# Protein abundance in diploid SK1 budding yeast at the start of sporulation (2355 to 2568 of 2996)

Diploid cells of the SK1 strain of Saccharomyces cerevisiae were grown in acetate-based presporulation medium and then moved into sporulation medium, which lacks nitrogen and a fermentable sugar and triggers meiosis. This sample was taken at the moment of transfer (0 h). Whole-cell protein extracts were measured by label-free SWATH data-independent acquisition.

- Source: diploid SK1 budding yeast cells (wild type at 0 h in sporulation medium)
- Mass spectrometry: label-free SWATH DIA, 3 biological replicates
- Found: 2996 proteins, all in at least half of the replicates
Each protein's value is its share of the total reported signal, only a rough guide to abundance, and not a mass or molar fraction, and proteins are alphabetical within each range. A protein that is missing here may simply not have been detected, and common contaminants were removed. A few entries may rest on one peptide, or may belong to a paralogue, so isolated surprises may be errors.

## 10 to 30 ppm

| gene or accession | accession | name |
| --- | --- | --- |
| ATG3 | P40344 | Autophagy-related protein 3 |
| c("YEL039C | c("YEL039C |  |
| GIS1 | Q03833 | Transcriptional activator/repressor GIS1 |
| PRP19 | P32523 | Pre-mRNA-processing factor 19 |
| PXR1 | P53335 | Protein PXR1 |
| RPS10A | Q08745 | Small ribosomal subunit protein eS10A |
| TFA2 | P36145 | Transcription initiation factor IIE subunit beta |

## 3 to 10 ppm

| gene or accession | protein id | protein name |
| --- | --- | --- |
| AAD16 | Q02895 | Putative aryl-alcohol dehydrogenase AAD16 |
| ADD37 | Q03233 | Alpha1-proteinase inhibitor-degradation deficient protein 37 |
| AFG1 | P32317 | Protein AFG1 |
| AFG2 | P32794 | ATPase family gene 2 protein |
| ALG1 | P16661 | Chitobiosyldiphosphodolichol beta-mannosyltransferase |
| APS1 | P35181 | AP-1 complex subunit sigma-1 |
| ARL1 | P38116 | ADP-ribosylation factor-like protein 1 |
| ATG15 | P25641 | Putative lipase ATG15 |
| ATH1 | P48016 | Periplasmic acid trehalase ATH1 |
| AVT1 | P47082 | Vacuolar amino acid transporter 1 |
| BCH1 | Q05029 | Protein BCH1 |
| BET3 | P36149 | Trafficking protein particle complex subunit BET3 |
| BOI2 | P39969 | BEM1-interacting protein 2 |
| BOS1 | P25385 | Protein transport protein BOS1 |
| BPT1 | P14772 | Bile pigment transporter 1 |
| BUD21 | Q08492 | U3 small nucleolar RNA-associated protein 16 |
| BUD3 | P25558 | Bud site selection protein 3 |
| c("YAL029C | c("YAL029C |  |
| c("YAR042W | c("YAR042W |  |
| c("YAR050W | c("YAR050W |  |
| c("YBL017C | c("YBL017C |  |
| c("YBL039C | c("YBL039C |  |
| c("YBL068W | c("YBL068W |  |
| c("YCL054W | c("YCL054W |  |
| c("YDL004W | c("YDL004W |  |
| c("YDL178W | c("YDL178W |  |
| c("YDR117C | c("YDR117C |  |
| c("YDR218C | c("YDR218C |  |
| c("YDR300C | c("YDR300C |  |
| c("YDR406W | c("YDR406W |  |
| c("YER113C | c("YER113C |  |
| c("YFL059W | c("YFL059W |  |
| c("YGR100W | c("YGR100W |  |
| c("YGR250C | c("YGR250C |  |
| c("YHR021C | c("YHR021C |  |
| c("YHR135C | c("YHR135C |  |
| c("YIL013C | c("YIL013C |  |
| c("YIL123W | c("YIL123W |  |
| c("YJL080C | c("YJL080C |  |
| c("YLR135W | c("YLR135W |  |
| c("YOR129C | c("YOR129C |  |
| CDC14 | Q00684 | Tyrosine-protein phosphatase CDC14 |
| CDC26 | P14724 | Anaphase-promoting complex subunit CDC26 |
| CDC9 | P04819 | DNA ligase 1 |
| CPA1 | P07258 | Carbamoyl phosphate synthase arginine-specific small chain |
| CUE4 | Q04201 | CUE domain-containing protein CUE4 |
| DCI1 | Q08558 | Delta(3,5)-Delta(2,4)-dienoyl-CoA isomerase |
| DCW1 | P36091 | Mannan endo-1,6-alpha-mannosidase DCW1 |
| DEG1 | P31115 | tRNA pseudouridine(38/39) synthase |
| DFG5 | Q05031 | Mannan endo-1,6-alpha-mannosidase DFG5 |
| DUS3 | Q06053 | tRNA-dihydrouridine(47) synthase [NAD(P)(+)] |
| ELC1 | Q03071 | Elongin-C |
| ELG1 | Q12050 | Telomere length regulation protein ELG1 |
| ELP4 | Q02884 | Elongator complex protein 4 |
| EMC10 | Q12025 | Endoplasmic reticulum membrane protein complex subunit 10 |
| ERG7 | P38604 | Lanosterol synthase ERG7 |
| FAR8 | Q05040 | Factor arrest protein 8 |
| FAU1 | P40099 | 5-formyltetrahydrofolate cyclo-ligase |
| FCP1 | Q03254 | RNA polymerase II subunit A C-terminal domain phosphatase |
| FIP1 | P45976 | Pre-mRNA polyadenylation factor FIP1 |
| FYV7 | Q12247 | rRNA-processing protein FYV7 |
| GAL83 | Q04739 | SNF1 protein kinase subunit beta-3 |
| GAT1 | P43574 | Transcriptional regulatory protein GAT1 |
| GCD10 | P41814 | tRNA (adenine(58)-N(1))-methyltransferase non-catalytic subunit TRM6 |
| GCD14 | P46959 | tRNA (adenine(58)-N(1))-methyltransferase catalytic subunit TRM61 |
| GEP4 | P38812 | Phosphatidylglycerophosphatase GEP4, mitochondrial |
| GET1 | P53192 | Golgi to ER traffic protein 1 |
| GIP3 | Q03016 | GLC7-interacting protein 3 |
| GLO2 | Q05584 | Hydroxyacylglutathione hydrolase, cytoplasmic isozyme |
| GLO4 | Q12320 | Hydroxyacylglutathione hydrolase, mitochondrial |
| GPN3 | Q06543 | GPN-loop GTPase 3 |
| GTR2 | P53290 | GTP-binding protein GTR2 |
| HEM14 | P40012 | Protoporphyrinogen oxidase |
| HOS3 | Q02959 | Histone deacetylase HOS3 |
| HPA3 | P39979 | D-amino-acid N-acetyltransferase HPA3 |
| IMH1 | Q06704 | Golgin IMH1 |
| INP53 | Q12271 | Polyphosphatidylinositol phosphatase INP53 |
| IRC21 | Q04772 | Increased recombination centers protein 21 |
| IRR1 | P40541 | Cohesin subunit SCC3 |
| ITT1 | Q04638 | E3 ubiquitin-protein ligase ITT1 |
| JEN1 | P36035 | Carboxylic acid transporter protein homolog |
| KXD1 | P53158 | Biogenesis of lysosome-related organelles complex 1 subunit KXD1 |
| LCB1 | P25045 | Serine palmitoyltransferase 1 |
| LEA1 | Q08963 | U2 small nuclear ribonucleoprotein A' |
| LEC1 | Q06839 | PX domain-containing protein LEC1 |
| LSO2 | Q3E772 | Protein LSO2 |
| LTV1 | P34078 | Protein LTV1 |
| LYS21 | Q12122 | Homocitrate synthase, mitochondrial |
| MBA1 | P38300 | Inner membrane mitoribosome receptor MBA1, mitochondrial |
| MCH1 | Q07376 | Probable transporter MCH1 |
| MCY1 | P53206 | Putative mitochondrial cysteine synthase |
| MGR1 | P25573 | Mitochondrial inner membrane i-AAA protease supercomplex subunit MGR1 |
| MGR3 | Q04472 | Mitochondrial inner membrane i-AAA protease supercomplex subunit MGR3 |
| MIT1 | P40002 | Transcriptional regulator MIT1 |
| MKC7 | P53379 | Aspartic proteinase MKC7 |
| MMT2 | Q08970 | Mitochondrial metal transporter 2 |
| MOT2 | P34909 | General negative regulator of transcription subunit 4 |
| MRK1 | P50873 | Serine/threonine-protein kinase MRK1 |
| MRN1 | Q08925 | RNA-binding protein MRN1 |
| MRP10 | O75012 | Small ribosomal subunit protein mS37 |
| MRPL23 | Q12487 | Large ribosomal subunit protein uL13m |
| MRS6 | P32864 | Rab proteins geranylgeranyltransferase component A |
| MSH2 | P25847 | DNA mismatch repair protein MSH2 |
| MSH6 | Q03834 | DNA mismatch repair protein MSH6 |
| MSN5 | P52918 | Protein MSN5 |
| MSY1 | P48527 | Tyrosine--tRNA ligase, mitochondrial |
| MTR3 | P48240 | Exosome complex component MTR3 |
| MYO2 | P19524 | Myosin-2 |
| NIC96 | P34077 | Nucleoporin NIC96 |
| NMA1 | Q06178 | Nicotinamide/nicotinic acid mononucleotide adenylyltransferase 1 |
| NRT1 | Q08485 | Nicotinamide riboside transporter 1 |
| NTH2 | P35172 | Probable trehalase |
| NUP145 | P49687 | Nucleoporin NUP145 |
| NUP49 | Q02199 | Nucleoporin NUP49/NSP49 |
| NUP85 | P46673 | Nucleoporin NUP85 |
| OPI10 | Q08202 | Protein OPI10 |
| PAL1 | Q05518 | Protein PAL1 |
| PEX15 | Q08215 | Peroxisomal membrane protein PEX15 |
| PHO2 | P07269 | Regulatory protein PHO2 |
| PIR1 | Q03178 | Cell wall mannoprotein PIR1 |
| PPM1 | Q04081 | Leucine carboxyl methyltransferase 1 |
| PRY1 | P47032 | Protein PRY1 |
| PRY2 | P36110 | Protein PRY2 |
| PSD1 | P39006 | Phosphatidylserine decarboxylase proenzyme 1, mitochondrial |
| PST1 | Q12355 | Cell wall mannoprotein PST1 |
| PTR3 | P43606 | SPS-sensor component PTR3 |
| RAD27 | P26793 | Flap endonuclease 1 |
| RFC1 | P38630 | Replication factor C subunit 1 |
| RIA1 | P53893 | Ribosome assembly protein 1 |
| RIB1 | P38066 | GTP cyclohydrolase-2 |
| RMT2 | Q03305 | Protein arginine N-methyltransferase 2 |
| RPL22B | P56628 | Large ribosomal subunit protein eL22B |
| RPO41 | P13433 | DNA-directed RNA polymerase, mitochondrial |
| RRP17 | Q04031 | Ribosomal RNA-processing protein 17 |
| RRP7 | P25368 | Ribosomal RNA-processing protein 7 |
| RRP8 | P38961 | 25S rRNA (adenine(645)-N(1))-methyltransferase |
| RSA4 | P25382 | Ribosome assembly protein 4 |
| SAM50 | P53969 | Sorting assembly machinery 50 kDa subunit |
| SBH1 | P52870 | Protein transport protein SBH1 |
| SDA1 | P53313 | Protein SDA1 |
| SEC12 | P11655 | Guanine nucleotide-exchange factor SEC12 |
| SEC16 | P48415 | COPII coat assembly protein SEC16 |
| SEG1 | Q04279 | Eisosome protein SEG1 |
| SFT1 | P43682 | Protein transport protein SFT1 |
| SGT1 | Q08446 | Protein SGT1 |
| SLX9 | P53251 | Ribosome biogenesis protein SLX9 |
| SLY1 | P22213 | Protein SLY1 |
| SMD2 | Q06217 | Small nuclear ribonucleoprotein Sm D2 |
| SMF3 | Q12078 | Iron transporter SMF3 |
| SMY1 | P32364 | Kinesin-related protein SMY1 |
| SPB1 | P25582 | 27S pre-rRNA (guanosine(2922)-2'-O)-methyltransferase |
| SPC1 | P46965 | Signal peptidase complex subunit 1 |
| SPC2 | Q04969 | Signal peptidase complex subunit 2 |
| SPE4 | Q12455 | Spermine synthase SPE4 |
| SPT15 | P13393 | TATA-box-binding protein |
| SPT8 | P38915 | SAGA complex subunit SPT8 |
| SRB5 | P32585 | Mediator of RNA polymerase II transcription subunit 18 |
| SRP40 | P32583 | Suppressor protein SRP40 |
| SRY1 | P36007 | L-threo-3-hydroxyaspartate ammonia-lyase |
| SWM1 | Q12379 | Anaphase-promoting complex subunit SWM1 |
| TCO89 | Q08921 | Target of rapamycin complex 1 subunit TCO89 |
| TMA16 | Q08687 | Translation machinery-associated protein 16 |
| TRM8 | Q12009 | tRNA (guanine-N(7)-)-methyltransferase |
| TRM9 | P49957 | tRNA (carboxymethyluridine(34)-5-O)-methyltransferase |
| TRR2 | P38816 | Thioredoxin reductase 2, mitochondrial |
| TY1B-BL/TY1A-DR2/TY1B-MR1 | Q12490 | Transposon Ty1-BL Gag-Pol polyprotein |
| UBC5 | P15732 | Ubiquitin-conjugating enzyme E2-16 kDa |
| UBC9 | P50623 | SUMO-conjugating enzyme UBC9 |
| UBP2 | Q01476 | Ubiquitin carboxyl-terminal hydrolase 2 |
| UIP4 | Q08926 | ULP1-interacting protein 4 |
| URA10 | P30402 | Orotate phosphoribosyltransferase 2 |
| URH1 | Q04179 | Uridine nucleosidase |
| UTH1 | P36135 | Probable secreted beta-glucosidase UTH1 |
| UTP11 | P34247 | U3 small nucleolar RNA-associated protein 11 |
| UTP18 | P40362 | U3 small nucleolar RNA-associated protein 18 |
| UTP22 | P53254 | U3 small nucleolar RNA-associated protein 22 |
| UTP5 | Q04177 | U3 small nucleolar RNA-associated protein 5 |
| UTR4 | P32626 | Enolase-phosphatase E1 |
| VAR1 | P02381 | Small ribosomal subunit protein uS3m |
| VMR1 | P38735 | ABC transporter ATP-binding protein/permease VMR1 |
| VPS13 | Q07878 | Intermembrane lipid transfer protein VPS13 |
| VPS17 | P32913 | Vacuolar protein sorting-associated protein 17 |
| VPS5 | Q92331 | Vacuolar protein sorting-associated protein 5 |
| VPS75 | P53853 | Vacuolar protein sorting-associated protein 75 |
| VTH1/VTH2 | P40438 | VPS10 homolog 1 |
| YBL029C-A | Q3E756 | UPF0768 protein YBL029C-A |
| YBR242W | P38331 | 5'-deoxynucleotidase YBR242W |
| YBR255C-A | Q3E776 | Uncharacterized protein YBR255C-A |
| YCL021W-A | Q96VH3 | Putative uncharacterized protein YCL021W-A |
| YCR043C | P25361 | Uncharacterized protein YCR043C |
| YDL199C | Q12407 | Putative metabolite transport protein YDL199C |
| YDR262W | Q12331 | FAS1 domain-containing protein YDR262W |
| YGL159W | P53110 | Uncharacterized protein YGL159W |
| YHR033W | P38690 | Uncharacterized protein YHR033W |
| YIL055C | P40523 | Uncharacterized protein YIL055C |
| YKL100C | P34248 | Probable intramembrane protease YKL100C |
| YLR118C | Q12354 | Acyl-protein thioesterase 1 |
| YLR345W | Q06137 | Putative 6-phosphofructo-2-kinase/fructose-2,6-bisphosphatase YLR345W |
| YLR460C | P54007 | Uncharacterized protein YLR460C |
| YMC2 | P38087 | Carrier protein YMC2, mitochondrial |
| YML119W | Q03208 | Uncharacterized protein YML119W |
| YMR252C | Q04814 | Uncharacterized protein YMR252C |
| YNL035C | P53962 | Uncharacterized WD repeat-containing protein YNL035C |
| YOR283W | Q12040 | Broad-specificity phosphatase YOR283W |
| YPQ1 | Q12010 | Vacuolar lysine transporter YPQ1 |
| YPR114W | Q06107 | Uncharacterized TLC domain-containing protein YPR114W |
| YVC1 | Q12324 | Calcium channel YVC1 |